**Protein content of mouse heart ventricles from a primary carnitine deficiency model study (1 to 299 of 5980)**

Ventricles were taken from mice in a study of a new mouse model of primary carnitine deficiency and profiled by label-free DIA proteomics. The disease comes from loss of the plasma-membrane carnitine transporter OCTN2 (Slc22a5). Without enough carnitine, long-chain fatty acids cannot be shuttled into mitochondria for beta-oxidation, which is the heart's main fuel source. Model and control hearts are pooled here, so the list describes the ventricle in general rather than either group.

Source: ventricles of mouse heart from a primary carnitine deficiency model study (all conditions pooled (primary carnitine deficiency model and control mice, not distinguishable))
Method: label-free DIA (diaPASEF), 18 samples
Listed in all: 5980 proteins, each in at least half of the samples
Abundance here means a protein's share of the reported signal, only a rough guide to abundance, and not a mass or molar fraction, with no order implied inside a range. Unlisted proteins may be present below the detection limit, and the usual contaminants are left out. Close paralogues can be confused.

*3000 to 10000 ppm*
gene	protein id	description
Acaa2	Q8BWT1	3-ketoacyl-CoA thiolase, mitochondrial
Acadm	P45952	Medium-chain specific acyl-CoA dehydrogenase, mitochondrial
Aco2	Q99KI0	Aconitate hydratase, mitochondrial
Acta1	P68134	Actin, alpha skeletal muscle
Actn2	Q9JI91	Alpha-actinin-2
Alb	P07724	Albumin
Aldoa	P05064	Fructose-bisphosphate aldolase A
Atp2a2	O55143	Sarcoplasmic/endoplasmic reticulum calcium ATPase 2
Atp5a1	D3Z6F5	ATP synthase subunit alpha
Atp5c1	Q8C2Q8	ATP synthase subunit gamma
Atp5f1b	P56480	ATP synthase F(1) complex catalytic subunit beta, mitochondrial
Atp5f1d	Q9D3D9	ATP synthase F(1) complex subunit delta, mitochondrial
Atp5mf	P56135	ATP synthase F(0) complex subunit f, mitochondrial
Atp5mg	Q9CPQ8	ATP synthase F(0) complex subunit g, mitochondrial
Atp5pb	Q9CQQ7	ATP synthase peripheral stalk subunit b, mitochondrial
Atp5pd	Q9DCX2	ATP synthase peripheral stalk subunit d, mitochondrial
Atp5pf	P97450	ATP synthase peripheral stalk subunit F6, mitochondrial
Ckm	P07310	Creatine kinase M-type
Ckmt2	Q6P8J7	Creatine kinase S-type, mitochondrial
Cox4i1	P19783	Cytochrome c oxidase subunit 4 isoform 1, mitochondrial
Cox5b	P19536	Cytochrome c oxidase subunit 5B, mitochondrial
Cox6b1	P56391	Cytochrome c oxidase subunit 6B1
Cox6c	Q9CPQ1	Cytochrome c oxidase subunit 6C
Cox7a1	P56392	Cytochrome c oxidase subunit 7A1, mitochondrial
Cryab	P23927	Alpha-crystallin B chain
Cs	Q9CZU6	Citrate synthase, mitochondrial
Cyc1	Q9D0M3	Cytochrome c1, heme protein, mitochondrial
Cycs	P62897	Cytochrome c, somatic
Des	P31001	Desmin
Eci1	P42125	Enoyl-CoA delta isomerase 1, mitochondrial
Eef1a2	P62631	Elongation factor 1-alpha 2
Etfa	Q99LC5	Electron transfer flavoprotein subunit alpha, mitochondrial
Etfb	Q9DCW4	Electron transfer flavoprotein subunit beta
Fabp3	P11404	Fatty acid-binding protein, heart
Fh	P97807	Fumarate hydratase, mitochondrial
Gapdh	P16858	Glyceraldehyde-3-phosphate dehydrogenase
Got1	P05201	Aspartate aminotransferase, cytoplasmic
Got2	P05202	Aspartate aminotransferase, mitochondrial
H2az1/H2az2	P0C0S6	Histone H2A.Z
H2bc7/H2bc9/H2bc4	P10853	Histone H2B type 1-F/J/L
H4c1	P62806	Histone H4
Hadha	Q8BMS1	Trifunctional enzyme subunit alpha, mitochondrial
Hadhb	Q99JY0	Trifunctional enzyme subunit beta, mitochondrial
Hba-a1	Q91VB8	Alpha globin 1
Hbb-bs	A8DUK4	Beta-globin
Idh2	P54071	Isocitrate dehydrogenase [NADP], mitochondrial
Idh3a	Q9D6R2	Isocitrate dehydrogenase [NAD] subunit alpha, mitochondrial
Ldb3	Q9JKS4	LIM domain-binding protein 3
Ldha	P06151	L-lactate dehydrogenase A chain
Ldhb	P16125	L-lactate dehydrogenase B chain
Mb	P04247	Myoglobin
Mdh1	P14152	Malate dehydrogenase, cytoplasmic
Mdh2	P08249	Malate dehydrogenase, mitochondrial
Mtco1	P00397	Cytochrome c oxidase subunit 1
Mtco2	P00405	Cytochrome c oxidase subunit 2
Myh6	Q02566	Myosin-6
Myl2	P51667	Myosin regulatory light chain 2, ventricular/cardiac muscle isoform
Myl3	P09542	Myosin light chain 3
Ndufa4	Q62425	Cytochrome c oxidase subunit NDUFA4
Ndufa8	Q9DCJ5	NADH dehydrogenase [ubiquinone] 1 alpha subcomplex subunit 8
Nnt	Q61941	NAD(P) transhydrogenase, mitochondrial
Pdha1	P35486	Pyruvate dehydrogenase E1 component subunit alpha, somatic form, mitochondrial
Pgam2	O70250	Phosphoglycerate mutase 2
Prdx5	P99029	Peroxiredoxin-5, mitochondrial
Sdhb	Q9CQA3	Succinate dehydrogenase [ubiquinone] iron-sulfur subunit, mitochondrial
Serpina1d	Q00897	Alpha-1-antitrypsin 1-4
Slc25a11	Q9CR62	Mitochondrial 2-oxoglutarate/malate carrier protein
Slc25a3	Q8VEM8	Solute carrier family 25 member 3
Slc25a4	P48962	ADP/ATP translocase 1
Sod2	P09671	Superoxide dismutase [Mn], mitochondrial
Tnni3	P48787	Troponin I, cardiac muscle
Tnnt2	P50752	Troponin T, cardiac muscle
Tpm1	P58771	Tropomyosin alpha-1 chain
Uqcrc1	Q9CZ13	Cytochrome b-c1 complex subunit 1, mitochondrial
Uqcrc2	Q9DB77	Cytochrome b-c1 complex subunit 2, mitochondrial
Uqcrfs1	Q9CR68	Cytochrome b-c1 complex subunit Rieske, mitochondrial
Vdac1	Q60932	Non-selective voltage-gated ion channel VDAC1

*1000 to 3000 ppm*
gene name	accession	protein name
Acadl	P51174	Long-chain specific acyl-CoA dehydrogenase, mitochondrial
Acads	Q07417	Short-chain specific acyl-CoA dehydrogenase, mitochondrial
Acadvl	P50544	Very long-chain specific acyl-CoA dehydrogenase, mitochondrial
Acat1	Q8QZT1	Acetyl-CoA acetyltransferase, mitochondrial
Aco1	P28271	Cytoplasmic aconitate hydratase
Acot13	Q9CQR4	Acyl-coenzyme A thioesterase 13
Acot2	Q9QYR9	Acyl-coenzyme A thioesterase 2, mitochondrial
Acsl1	P41216	Long-chain-fatty-acid--CoA ligase 1
Acss1	Q99NB1	Acetyl-coenzyme A synthetase 2-like, mitochondrial
Actg1	P63260	Actin, cytoplasmic 2
Ahnak	E9Q616	AHNAK nucleoprotein (desmoyokin)
Ak1	Q9R0Y5	Adenylate kinase isoenzyme 1
Aldh6a1	Q9EQ20	Methylmalonate-semialdehyde/malonate-semialdehyde dehydrogenase [acylating], mitochondrial
Apoo	Q9DCZ4	MICOS complex subunit Mic26
Atp1a1	Q8VDN2	Sodium/potassium-transporting ATPase subunit alpha-1
Atp1b1	P14094	Sodium/potassium-transporting ATPase subunit beta-1
Atp5f1e	P56382	ATP synthase F(1) complex subunit epsilon, mitochondrial
Atp5me	Q06185	ATP synthase F(0) complex subunit e, mitochondrial
Atp5mj	P56379	ATP synthase F(0) complex subunit j, mitochondrial
Atp5mk	Q78IK2	ATP synthase F(0) complex subunit k, mitochondrial
Atp5o	A0A338P776	ATP synthase subunit O, mitochondrial
Col1a2	Q01149	Collagen alpha-2(I) chain
Cox5a	P12787	Cytochrome c oxidase subunit 5A, mitochondrial
Cox7a2	P48771	Cytochrome c oxidase subunit 7A2, mitochondrial
Cpt1b	Q924X2	Carnitine O-palmitoyltransferase 1, muscle isoform
Ddt	O35215	D-dopachrome decarboxylase
Decr1	Q9CQ62	2,4-dienoyl-CoA reductase [(3E)-enoyl-CoA-producing], mitochondrial
Dlat	Q8BMF4	Dihydrolipoyllysine-residue acetyltransferase component of pyruvate dehydrogenase complex, mitochondrial
Dld	O08749	Dihydrolipoyl dehydrogenase, mitochondrial
Dlst	Q9D2G2	Dihydrolipoyllysine-residue succinyltransferase component of 2-oxoglutarate dehydrogenase complex, mitochondrial
Ech1	O35459	Delta(3,5)-Delta(2,4)-dienoyl-CoA isomerase, mitochondrial
Echs1	Q8BH95	Enoyl-CoA hydratase, mitochondrial
Ehd2	Q8BH64	EH domain-containing protein 2
Eno3	P21550	Beta-enolase
Etfdh	Q921G7	Electron transfer flavoprotein-ubiquinone oxidoreductase, mitochondrial
Fabp4	P04117	Fatty acid-binding protein, adipocyte
Gpi	P06745	Glucose-6-phosphate isomerase
Gstk1	Q9DCM2	Glutathione S-transferase kappa 1
Gstm2	P15626	Glutathione S-transferase Mu 2
H3-5/H3-3a	P02301	Histone H3.3C
Hadh	Q61425	Hydroxyacyl-coenzyme A dehydrogenase, mitochondrial
Hsd17b10	O08756	3-hydroxyacyl-CoA dehydrogenase type-2
Hsp90ab1	P11499	Heat shock protein HSP 90-beta
Hspa8	P63017	Heat shock cognate 71 kDa protein
Hspa9	P38647	Stress-70 protein, mitochondrial
Hspb6	Q5EBG6	Heat shock protein beta-6
Hspd1	P63038	60 kDa heat shock protein, mitochondrial
Hspe1	Q64433	10 kDa heat shock protein, mitochondrial
Idh3b	Q91VA7	Isocitrate dehydrogenase
Idh3g	P70404	Isocitrate dehydrogenase [NAD] subunit gamma 1, mitochondrial
Immt	Q8CAQ8	MICOS complex subunit Mic60
Ivd	Q9JHI5	Isovaleryl-CoA dehydrogenase, mitochondrial
Kif5b	Q61768	Kinesin-1 heavy chain
Mgst3	Q9CPU4	Glutathione S-transferase 3, mitochondrial
Mif	P34884	Macrophage migration inhibitory factor
Mtatp8	P03930	ATP synthase F(0) complex subunit 8
Mtnd1	P03888	NADH-ubiquinone oxidoreductase chain 1
Mtnd4	P03911	NADH-ubiquinone oxidoreductase chain 4
Mybpc3	O70468	Myosin-binding protein C, cardiac-type
Myh7	Q91Z83	Myosin-7
Myl4	P09541	Myosin light chain 4
Myom1	Q62234	Myomesin-1
Myom2	Q14BI5	Myomesin 2
Myoz2	Q9JJW5	Myozenin-2
Ndrg2	Q9QYG0	Protein NDRG2
Ndufa12	Q7TMF3	NADH dehydrogenase [ubiquinone] 1 alpha subcomplex subunit 12
Ndufa13	Q9ERS2	NADH dehydrogenase [ubiquinone] 1 alpha subcomplex subunit 13
Ndufa2	Q9CQ75	NADH dehydrogenase [ubiquinone] 1 alpha subcomplex subunit 2
Ndufa7	Q9Z1P6	NADH dehydrogenase [ubiquinone] 1 alpha subcomplex subunit 7
Ndufa9	Q9DC69	NADH dehydrogenase [ubiquinone] 1 alpha subcomplex subunit 9, mitochondrial
Ndufab1	Q9CR21	Acyl carrier protein, mitochondrial
Ndufb1	P0DN34	NADH dehydrogenase [ubiquinone] 1 beta subcomplex subunit 1
Ndufb10	Q9DCS9	NADH dehydrogenase [ubiquinone] 1 beta subcomplex subunit 10
Ndufb11	O09111	NADH dehydrogenase [ubiquinone] 1 beta subcomplex subunit 11, mitochondrial
Ndufb2	Q9CPU2	NADH dehydrogenase [ubiquinone] 1 beta subcomplex subunit 2, mitochondrial
Ndufb3	Q9CQZ6	NADH dehydrogenase [ubiquinone] 1 beta subcomplex subunit 3
Ndufb4	Q9CQC7	NADH dehydrogenase [ubiquinone] 1 beta subcomplex subunit 4
Ndufb5	Q9CQH3	NADH dehydrogenase [ubiquinone] 1 beta subcomplex subunit 5, mitochondrial
Ndufb6	Q3UIU2	NADH dehydrogenase [ubiquinone] 1 beta subcomplex subunit 6
Ndufb7	Q9CR61	NADH dehydrogenase [ubiquinone] 1 beta subcomplex subunit 7
Ndufb8	Q9D6J5	NADH dehydrogenase [ubiquinone] 1 beta subcomplex subunit 8, mitochondrial
Ndufc2	Q9CQ54	NADH dehydrogenase [ubiquinone] 1 subunit C2
Ndufs1	Q91VD9	NADH-ubiquinone oxidoreductase 75 kDa subunit, mitochondrial
Ndufs2	Q91WD5	NADH dehydrogenase [ubiquinone] iron-sulfur protein 2, mitochondrial
Ndufs3	Q9DCT2	NADH dehydrogenase [ubiquinone] iron-sulfur protein 3, mitochondrial
Ndufs4	Q9CXZ1	NADH dehydrogenase [ubiquinone] iron-sulfur protein 4, mitochondrial
Ndufs5	Q99LY9	NADH dehydrogenase [ubiquinone] iron-sulfur protein 5
Ndufs6	P52503	NADH dehydrogenase [ubiquinone] iron-sulfur protein 6, mitochondrial
Ndufs7	Q9DC70	NADH dehydrogenase [ubiquinone] iron-sulfur protein 7, mitochondrial
Ndufv1	Q91YT0	NADH dehydrogenase [ubiquinone] flavoprotein 1, mitochondrial
Ndufv2	Q9D6J6	NADH dehydrogenase [ubiquinone] flavoprotein 2, mitochondrial
Nipsnap2	O55126	Protein NipSnap homolog 2
Nme1	P15532	Nucleoside diphosphate kinase A
Ogdh	Q60597	2-oxoglutarate dehydrogenase complex component E1
Oxct1	Q9D0K2	Succinyl-CoA:3-ketoacid coenzyme A transferase 1, mitochondrial
Pdhb	Q9D051	Pyruvate dehydrogenase E1 component subunit beta, mitochondrial
Pebp1	P70296	Phosphatidylethanolamine-binding protein 1
Pgk1	P09411	Phosphoglycerate kinase 1
Phb1	P67778	Prohibitin 1
Pkm	P52480	Pyruvate kinase PKM
Ppia	P17742	Peptidyl-prolyl cis-trans isomerase A
Prdx3	P20108	Thioredoxin-dependent peroxide reductase, mitochondrial
Pygb	Q8CI94	Glycogen phosphorylase, brain form
Pygm	Q9WUB3	Glycogen phosphorylase, muscle form
Rps27a	P62983	Ubiquitin-ribosomal protein eS31 fusion protein
Sdha	Q8K2B3	Succinate dehydrogenase [ubiquinone] flavoprotein subunit, mitochondrial
Sdhc	Q9CZB0	Succinate dehydrogenase cytochrome b560 subunit, mitochondrial
Slc25a12	Q8BH59	Electrogenic aspartate/glutamate antiporter SLC25A12, mitochondrial
Slc25a13	Q9QXX4	Electrogenic aspartate/glutamate antiporter SLC25A13, mitochondrial
Slc25a20	Q9Z2Z6	Mitochondrial carnitine/acylcarnitine carrier protein
Slc25a5	P51881	ADP/ATP translocase 2
Sod1	P08228	Superoxide dismutase [Cu-Zn]
Srl	Q7TQ48	Sarcalumenin
Sucla2	Q9Z2I9	Succinate--CoA ligase [ADP-forming] subunit beta, mitochondrial
Suclg1	Q9WUM5	Succinate--CoA ligase [ADP/GDP-forming] subunit alpha, mitochondrial
Tnnc1	P19123	Troponin C, slow skeletal and cardiac muscles
Tpi1	P17751	Triosephosphate isomerase
Trap1	Q9CQN1	Heat shock protein 75 kDa, mitochondrial
Ttn	A2ASS6	Titin
Tuba4a	P68368	Tubulin alpha-4A chain
Uqcr10	Q8R1I1	Cytochrome b-c1 complex subunit 9
Uqcrb	Q9D855	Cytochrome b-c1 complex subunit 7
Uqcrh	P99028	Cytochrome b-c1 complex subunit 6, mitochondrial
Uqcrq	Q9CQ69	Cytochrome b-c1 complex subunit 8
Vdac2	Q60930	Non-selective voltage-gated ion channel VDAC2
Vim	P20152	Vimentin
Ywhae	P62259	14-3-3 protein epsilon

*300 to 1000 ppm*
gene	accession	protein name
Acad12	D3Z7X0	Acyl-Coenzyme A dehydrogenase family, member 12
Acsl6	Q91WC3	Long-chain-fatty-acid--CoA ligase 6
Aifm1	Q9Z0X1	Apoptosis-inducing factor 1, mitochondrial
Akr1b1	P45376	Aldo-keto reductase family 1 member B1
Akr1b10	G5E895	Aldo-keto reductase family 1, member B10 (aldose reductase)
Akr7a2	Q8CG76	Aflatoxin B1 aldehyde reductase member 2
Aldh2	P47738	Aldehyde dehydrogenase, mitochondrial
Aldh4a1	Q8CHT0	Delta-1-pyrroline-5-carboxylate dehydrogenase, mitochondrial
Anxa6	P14824	Annexin A6
Apoa1	Q00623	Apolipoprotein A-I
Arf2	Q8BSL7	ADP-ribosylation factor 2
Auh	Q9JLZ3	Methylglutaconyl-CoA hydratase, mitochondrial
Bcat2	O35855	Branched-chain-amino-acid aminotransferase, mitochondrial
Bdh1	Q80XN0	D-beta-hydroxybutyrate dehydrogenase, mitochondrial
Bsg	P18572	Basigin
Casq2	O09161	Calsequestrin-2
Cavin1	O54724	Caveolae-associated protein 1
Cbr4	Q91VT4	3-oxoacyl-[acyl-carrier-protein] reductase
Cd36	Q08857	Platelet glycoprotein 4
Cfl1	P18760	Cofilin-1
Chchd3	Q9CRB9	MICOS complex subunit Mic19
Cisd1	Q91WS0	CDGSH iron-sulfur domain-containing protein 1
Col1a1	P11087	Collagen alpha-1(I) chain
Col6a1	Q04857	Collagen alpha-1(VI) chain
Col6a2	Q02788	Collagen alpha-2(VI) chain
Col6a3	E9PWQ3	Collagen, type VI, alpha 3
Coq8a	Q60936	Atypical kinase COQ8A, mitochondrial
Coq9	Q8K1Z0	Ubiquinone biosynthesis protein COQ9, mitochondrial
Cox6a2	P43023	Cytochrome c oxidase subunit 6A2, mitochondrial
Cox7b	P56393	Cytochrome c oxidase subunit 7B, mitochondrial
Cpt2	P52825	Carnitine O-palmitoyltransferase 2, mitochondrial
Crat	P47934	Carnitine O-acetyltransferase
Crip2	Q9DCT8	Cysteine-rich protein 2
Csrp3	P50462	Cysteine and glycine-rich protein 3
Dbi	P31786	Acyl-CoA-binding protein
Eef2	P58252	Elongation factor 2
Eno1	P17182	Alpha-enolase
Ephx2	P34914	Bifunctional epoxide hydrolase 2
Fam162a	Q9D6U8	Protein FAM162A
Fhl2	O70433	Four and a half LIM domains protein 2
Flnc	Q8VHX6	Filamin-C
Gnai2	P08752	Guanine nucleotide-binding protein G(i) subunit alpha-2
Gnb2	P62880	Guanine nucleotide-binding protein G(I)/G(S)/G(T) subunit beta-2
Gsta4	P24472	Glutathione S-transferase A4
Gstm1	P10649	Glutathione S-transferase Mu 1
Gstp1	P19157	Glutathione S-transferase P 1
H1-2	P15864	Histone H1.2
H1-4	P43274	Histone H1.4
Hibch	Q8QZS1	3-hydroxyisobutyryl-CoA hydrolase, mitochondrial
Hint1	P70349	Adenosine 5'-monophosphoramidase HINT1
Hnrnpa2b1	O88569	Heterogeneous nuclear ribonucleoproteins A2/B1
Hspa5	P20029	Endoplasmic reticulum chaperone BiP
Hspb1	P14602	Heat shock protein beta-1
Lgals1	P16045	Galectin-1
Macrod1	Q922B1	ADP-ribose glycohydrolase MACROD1
Mccc1	Q99MR8	Methylcrotonoyl-CoA carboxylase subunit alpha, mitochondrial
Micos13	Q8R404	MICOS complex subunit MIC13
Mpc2	Q9D023	Mitochondrial pyruvate carrier 2
Mtch2	Q791V5	Mitochondrial carrier homolog 2
Mtfp1	Q9CRB8	Mitochondrial fission process protein 1
Myl7	Q9QVP4	Myosin regulatory light chain 2, atrial isoform
Ndufa10	Q99LC3	NADH dehydrogenase [ubiquinone] 1 alpha subcomplex subunit 10, mitochondrial
Ndufa11	Q9D8B4	NADH dehydrogenase [ubiquinone] 1 alpha subcomplex subunit 11
Ndufa5	Q9CPP6	NADH dehydrogenase [ubiquinone] 1 alpha subcomplex subunit 5
Ndufa6	Q9CQZ5	NADH dehydrogenase [ubiquinone] 1 alpha subcomplex subunit 6
Ndufb9	Q9CQJ8	NADH dehydrogenase [ubiquinone] 1 beta subcomplex subunit 9
Ndufs8	Q8K3J1	NADH dehydrogenase [ubiquinone] iron-sulfur protein 8, mitochondrial
Nebl	Q0II04	Nebulette
Nme2	Q01768	Nucleoside diphosphate kinase B
Nppa	P05125	Natriuretic peptides A
Park7	Q99LX0	Parkinson disease protein 7 homolog
Pccb	Q99MN9	Propionyl-CoA carboxylase beta chain, mitochondrial
Pdhx	Q8BKZ9	Pyruvate dehydrogenase protein X component, mitochondrial
Pdlim5	Q8CI51	PDZ and LIM domain protein 5
Pfkm	P47857	ATP-dependent 6-phosphofructokinase, muscle type
Pgm1	Q9D0F9	Phosphoglucomutase-1
Phb2	O35129	Prohibitin-2
Pln	P61014	Phospholamban
Prdx1	P35700	Peroxiredoxin-1
Prdx2	Q61171	Peroxiredoxin-2
Prdx6	O08709	Peroxiredoxin-6
Samm50	Q8BGH2	Sorting and assembly machinery component 50 homolog
Sdhd	Q9CXV1	Succinate dehydrogenase [ubiquinone] cytochrome b small subunit, mitochondrial
Selenbp1	P17563	Methanethiol oxidase
Sepsecs	Q6P6M7	O-phosphoseryl-tRNA(Sec) selenium transferase
Serpina1a	P07758	Alpha-1-antitrypsin 1-1
Serpina3k	P07759	Serine protease inhibitor A3K
Smyd1	P97443	Histone-lysine N-methyltransferase Smyd1
Srm	Q64674	Spermidine synthase
Tf	Q921I1	Serotransferrin
Timm13	P62075	Mitochondrial import inner membrane translocase subunit Tim13
Tubb4b	P68372	Tubulin beta-4B chain
Tufm	Q8BFR5	Elongation factor Tu, mitochondrial
Txn	P10639	Thioredoxin
Vdac3	Q60931	Non-selective voltage-gated ion channel VDAC3

The most abundant proteins are what a working ventricle would be expected to contain. They include sarcomere components such as Myh6, the ventricular light chain Myl2, Myl3 and cardiac troponins I and T, along with ATP synthase, respiratory-chain subunits, TCA-cycle enzymes and creatine kinases. The fatty-acid handling proteins Fabp3, Acadm and Hadhb also rank highly, while hemoglobin and albumin come from blood left in the tissue.